Title: NPTX1 Neuronal pentraxin-1, Homo sapiens

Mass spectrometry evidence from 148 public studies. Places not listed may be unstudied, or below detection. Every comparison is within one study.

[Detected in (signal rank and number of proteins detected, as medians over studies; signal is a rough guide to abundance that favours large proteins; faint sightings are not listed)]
* NCI-H660 cells  rank 280 of 9500 (1 study)
* perirhinal cortex  rank 240 of 4900 (1 study)
* CA1 region of hippocampus  rank 260 of 5300 (1 study)
* entorhinal cortex  rank 250 of 4800 (1 study)
* cerebrospinal fluid  rank 160 of 720 (32 studies, middle half 120 to 210)
* temporal cortex  rank 460 of 4800 (2 studies, 450 to 480)
* cerebral cortex  rank 570 of 5500 (5 studies, 450 to 1100)
* hippocampus  rank 560 of 4100 (4 studies, 300 to 1100)
* dentate gyrus  rank 640 of 4900 (1 study)
* temporal lobe  rank 690 of 3800 (1 study)
* motor cortex  rank 620 of 3000 (1 study)
* aqueous humor  rank 440 of 1500 (2 studies, 410 to 470)
* premotor cortex  rank 740 of 3700 (1 study)
* frontal cortex  rank 770 of 3700 (5 studies, 540 to 1000)
* vitreous humor  rank 360 of 650 (2 studies, 280 to 450)
* dorsolateral prefrontal cortex  rank 780 of 2800 (1 study)
* placenta barrier model  rank 1300 of 7000 (1 study)
* cerebellar cortex  rank 610 of 1500 (1 study)
* occipital cortex  rank 990 of 3800 (1 study)
* white matter  rank 1100 of 4100 (2 studies, 580 to 1600)
* amygdala  rank 720 of 1700 (1 study)
* parietal cortex  rank 1100 of 3700 (1 study)
* substantia nigra  rank 1500 of 5200 (1 study)
* middle temporal gyrus  rank 1200 of 3200 (1 study)
* prefrontal cortex  rank 880 of 1600 (3 studies, 610 to 1300)
* cerebellum  rank 1400 of 3700 (5 studies, 1000 to 2600)
* Purkinje cells  rank 1400 of 3400 (1 study)
* brain  rank 1700 of 4500 (4 studies, 780 to 2300)
* Merkel cell carcinoma xenograft tumor (Homo sapiens with Mus musculus)  rank 2600 of 11000 (1 study)
* sensorimotor cortex  rank 1600 of 3200 (1 study)
* meninges  rank 1600 of 2800 (2 studies, 1500 to 1600)
* glioblastoma  rank 2000 of 4300 (2 studies, 1100 to 3000)
* embryoid bodies  rank 3000 of 9500 (1 study)
* pheochromocytoma cells  rank 2000 of 3600 (1 study)
* IMR-90 cells  rank 3100 of 7500 (1 study)
* COR-L24 cells  rank 3500 of 8500 (1 study)
* glioblastoma tumor  rank 2200 of 3100 (1 study)
* cerebral organoids  rank 3200 of 6100 (1 study)
* iPSC-derived neurons  rank 3600 of 7500 (4 studies, 2400 to 5600)
* induced neurons  rank 3900 of 8700 (2 studies, 2200 to 5600)
* MD55A3 cells  rank 3800 of 7700 (1 study)
* ovarian clear cell carcinoma cells  rank 3400 of 6100 (1 study)
* hippocampal graft (Homo sapiens with Mus musculus)  rank 4000 of 7600 (1 study)
* LM3 cells  rank 3400 of 5300 (1 study)
* TIG-3 cells  rank 4000 of 6700 (1 study)
* HEK293 cells  rank 4600 of 8800 (6 studies, 3000 to 6500)
* medulloblastoma  rank 4600 of 8200 (1 study)
* medulloblastoma tumor  rank 4600 of 8300 (1 study)
* T-REx-293 cells  rank 5000 of 8900 (1 study)
* Flp-In T-REx 293 cells  rank 5000 of 8300 (1 study)
* HAP1 cells  rank 4900 of 7800 (4 studies, 4300 to 6200)
* THP-1 macrophages  rank 4700 of 7100 (1 study)
* TT cells  rank 5100 of 8100 (1 study)
* iPSC-derived dopaminergic neurons  rank 6100 of 8800 (1 study)
* HCT116 cells  rank 7100 of 11000 (1 study)

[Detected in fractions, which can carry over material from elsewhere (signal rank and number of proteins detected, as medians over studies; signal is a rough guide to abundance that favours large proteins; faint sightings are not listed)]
* HCC4018 cells, culture medium  rank 49 of 1500 (1 study)
* cancer-associated fibroblasts, culture medium  rank 200 of 4100 (1 study)
* A549 cells, culture medium  rank 220 of 2900 (2 studies, 210 to 220)
* T98G cells, culture medium  rank 110 of 450 (1 study)
* cerebrospinal fluid, depleted of abundant proteins  rank 140 of 750 (3 studies, 70 to 150)
* fibroblasts, culture medium  rank 140 of 620 (1 study)
* HEK293T cells, culture medium  rank 240 of 1600 (1 study)
* hippocampus, RIPA buffer extract  rank 400 of 4200 (1 study)
* HEK293 cells, culture medium  rank 290 of 1900 (2 studies, 200 to 380)
* brain microvascular endothelial cells, extracellular vesicles (Homo sapiens with Escherichia coli)  rank 230 of 1200 (1 study)
* WI-26 fibroblasts, culture medium  rank 330 of 2000 (1 study)
* cerebrospinal fluid, bead-enriched fraction  rank 240 of 880 (1 study)
* cerebrospinal fluid, extracellular vesicles  rank 300 of 1300 (1 study)
* hippocampus, lysis buffer extract  rank 580 of 4300 (1 study)
* angular gyrus, Sarkosyl-soluble fraction  rank 570 of 4000 (1 study)
* HEK293T cells, extracellular vesicles  rank 440 of 2100 (2 studies, 430 to 440)
* cerebral organoids, extracellular vesicles  rank 370 of 1300 (1 study)
* angular gyrus, sarkosyl-insoluble fraction  rank 950 of 7500 (1 study)
* lung cancer cell lines, culture medium  rank 720 of 4100 (1 study)
* brain microvascular endothelial cells, extracellular vesicles  rank 460 of 1500 (1 study)
* HS-5 cells, culture medium  rank 510 of 1900 (1 study)
* dental pulp stem cells, culture medium  rank 600 of 2300 (1 study)
* cerebral cortex, synaptoneurosomes  rank 1000 of 5400 (1 study)
* HBEC34-KT cells, culture medium  rank 1200 of 5000 (1 study)

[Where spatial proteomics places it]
* endoplasmic reticulum  HEK293 cells, THP-1 cells

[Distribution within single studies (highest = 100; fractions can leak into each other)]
* COR-L24 cells 100, TT cells 38, KYSE-270 cells 15
* cancer-associated fibroblasts culture medium 100, lung cancer cell lines culture medium 26, colorectal cancer cell lines culture medium 18, pancreatic cancer cell lines culture medium 17

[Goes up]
* human A549 lung carcinoma cells (lysate) | actinomycin D + nutlin-3a vs untreated | 5.6-fold (n=3)
* human HEK293T cells | chronic heat stress 39 °C for 1 day vs 37 °C, wild type | 1.6-fold (n=3)
* human HEK293T cells | chronic heat stress 39 °C for 4 days vs 37 °C, wild type | 3-fold (n=3)
* human HMC3 microglial cells | narciclasine (24 h) vs DMSO | 1.7-fold (n=3)
* NP-40-insoluble fraction of human IMR90 lung fibroblasts | replicative senescent vs proliferative | 3.1-fold (n=4)
* NP-40-soluble fraction of human IMR90 lung fibroblasts | replicative senescent vs proliferative | 2.2-fold (n=4)
* NP-40-soluble fraction of human IMR90 lung fibroblasts | replicative senescent vs proliferative, both ATP-supplemented | 2.1-fold (n=4)
* total lysate of human IMR90 lung fibroblasts | replicative senescent vs proliferative | 2.1-fold (n=4)
* human IMR90 lung fibroblasts | replicative senescence vs proliferative cells | 1.7-fold (n=4)
* human IMR90 lung fibroblasts | replicative senescence vs proliferative | 2-fold (n=4)
* human IMR90 lung fibroblasts | replicative senescence vs proliferative, both treated with 8 uM Bortezomib for 4 h | 1.7-fold (n=4)
* H9 human embryonic stem cells differentiating into induced neurons by NGN2 induction | day 1 vs day 0 of neuronal differentiation | 14-fold (n=2)
* H9 human embryonic stem cells differentiating into induced neurons by NGN2 induction | day 2 vs day 0 of neuronal differentiation | 3.2-fold (n=2)
* human iPSC-derived cells carrying doxycycline-inducible NGN2, cultured feeder-free | day 7 of neuronal induction vs undifferentiated iPSCs | quantified only in Day 7 neurons (n=3)
* human iPSC-derived cells carrying doxycycline-inducible NGN2, cultured feeder-free | day 14 of neuronal induction vs undifferentiated iPSCs | quantified only in Day 14 neurons (n=3)
* human induced pluripotent stem cells 201B7 vs human dermal fibroblasts HDF1388 in culture | iPSC 201B7 vs parental dermal fibroblasts | 10-fold (n=3)
* human KOLF2.1J iPSCs differentiated into neurons in culture | day 3 of neuronal differentiation vs undifferentiated iPSCs | 14-fold (n=5)
* human KOLF2.1J iPSCs differentiated into neurons in culture | day 7 of neuronal differentiation vs undifferentiated iPSCs | 17-fold (n=5)
* human KOLF2.1J iPSCs differentiated into neurons in culture | day 10 of neuronal differentiation vs undifferentiated iPSCs | 18-fold (n=5)
* human KOLF2.1J iPSCs differentiated into neurons in culture | day 14 of neuronal differentiation vs undifferentiated iPSCs | 20-fold (n=5); this study has 2 more such comparisons
* human NGN3-inducible iPSC-derived neurons (NGN3m line) differentiated in culture | day 1 vs day 0 of doxycycline-induced NGN3 differentiation | quantified only in Day 1 (n=3)
* human NGN3-inducible iPSC-derived neurons (NGN3m line) differentiated in culture | day 3 vs day 0 of doxycycline-induced NGN3 differentiation | quantified only in Day 3 (n=3)
* human NGN3-inducible iPSC-derived neurons (NGN3m line) differentiated in culture | day 5 vs day 0 of doxycycline-induced NGN3 differentiation | quantified only in Day 5 (n=3)
* early-stage non-small cell lung cancer tumours | large cell neuroendocrine carcinoma vs adenocarcinoma | 3.7-fold (n=10)
* secreted proteins in culture medium of human WI-26 fibroblasts | GRASP55 knockout vs wild type | 3.1-fold (n=4)

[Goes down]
* human stem cell-derived lung alveolar type II epithelial cells | nsp15 H235A EndoU mutant vs wild-type SARS-CoV-2 (72 h) | 2.1-fold (n=3)
* brain microvessels isolated from post-mortem human cortex | development group (neonates and infants) vs children and adults | 6.7-fold (n=10)
* human HEK293 Flp-In T-REx cells with tetracycline-induced KRAS-APEX2 fusion | KRAS G13D vs wild-type KRAS expression | 1.6-fold (n=3)
* human HEK293 cells grown on galactose medium | HA-tagged Orf9b expression vs mock, in TOM70 knockdown cells | quantified only in KD mock (n=4)
* human HEK293 cells | BI03058451 (1 µM, 24 h) vs DMSO | 1.9-fold (n=3)
* human HEK293 cells | cycloheximide (100 µg/ml, 24 h) vs DMSO | 1.8-fold (n=3)
* human HEK293 cells | CC-885 (1 µM, 24 h) vs DMSO | 1.8-fold (n=3)
* human HEK293 cells | ATP5F1B knockout vs wild type | 1.9-fold (n=3)
* human HEK293 cells | SDHA knockout vs control | 2.3-fold (n=3)
* human HEK cells with inducible His-tagged SPG7 | doxycycline-induced SPG7 E409Q vs uninduced (DMSO) | 2-fold (n=5)
* proliferative early-passage human IMR90 lung fibroblasts | Inflachromene (5 days) vs untreated | 2.7-fold (n=3)
* proliferative early-passage human IMR90 lung fibroblasts | DMAG-17 (3 days) vs untreated | 2.7-fold (n=3)
* proliferative early-passage human IMR90 lung fibroblasts | serum starvation (0.01% FBS, 1 day) vs complete medium | 1.9-fold (n=3)
* H9 human embryonic stem cells differentiating into induced neurons by NGN2 induction | day 4 vs day 0 of neuronal differentiation | 1.5-fold (n=2)
* H9 human embryonic stem cells differentiating into induced neurons by NGN2 induction | day 6 vs day 0 of neuronal differentiation | 2-fold (n=2)
* H9 human embryonic stem cells differentiating into induced neurons by NGN2 induction | day 8 vs day 0 of neuronal differentiation | 5.2-fold (n=2)
* H9 human embryonic stem cells differentiating into induced neurons by NGN2 induction | day 10 vs day 0 of neuronal differentiation | 3.7-fold (n=2)
* H9 human embryonic stem cells differentiating into induced neurons by NGN2 induction | day 12 vs day 0 of neuronal differentiation | 2.4-fold (n=2)
* human NCI-H510 small cell lung cancer cells with doxycycline-inducible ONECUT2 | ONECUT2 induction with doxycycline vs uninduced | 3.3-fold (n=4)
* laser-microdissected grey matter of temporal cortex from human post-mortem brain | semantic dementia vs non-demented controls | 1.5-fold (n=22)

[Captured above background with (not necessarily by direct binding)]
* anti-HA pull-downs from human A549 cells constitutively expressing HA-tagged proteins | HA-calnexin pull-down vs HA tag alone, mock-infected | quantified only in CNX mock (n=4)
* anti-FLAG pull-downs from human cells expressing FLAG-tagged constructs | RP11-433J24.5 microprotein pull-down vs FLAG control | quantified only in RP11-433J24.5 bait (n=3)
* anti-FLAG pull-downs from human Flp-In T-REx HEK293 cells inducibly expressing V5-FLAG-tagged GCase or empty vector | E326K GCase pull-down vs empty vector control | quantified only in E326K GCase (n=2)
* culture medium of human 293T cells | biotinylated glycoproteins vs non-biotinylated background, parental cells | quantified only in PAR secretome (n=4)
* culture medium of human 293T cells | biotinylated glycoproteins vs non-biotinylated background, TECPR2 mutant cells | 220-fold (n=4)

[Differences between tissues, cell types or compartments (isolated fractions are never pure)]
* extracellular vesicles isolated by density gradient from postmortem brain tissue of individuals with Alzheimer's disease | density fraction 4 (endo-lysosomal-enriched EVs) vs fraction 1 (plasma membrane-enriched EVs) | 2.4-fold higher (n=8)
* extracellular vesicles isolated by density gradient from postmortem brain tissue of individuals with Alzheimer's disease | density fraction 7 (mitochondria-enriched EVs) vs fraction 4 (endo-lysosomal-enriched EVs) | 2.9-fold lower (n=8)
* Homo sapiens culture medium | CAF secretome vs colorectal cancer cell secretome | 5.3-fold higher (n=9)
* cortical brain tissue of healthy adult humans | isolated cerebral vessels vs bulk cortical tissue | 5.5-fold lower (n=4)
* Homo sapiens cerebrospinal fluid | extracellular vesicles vs input CSF | 3.4-fold lower (n=2, technical repeats)
* laser-microdissected formalin-fixed post-mortem human brain tissue | white matter vs cortex in control brain | 22-fold lower (n=3)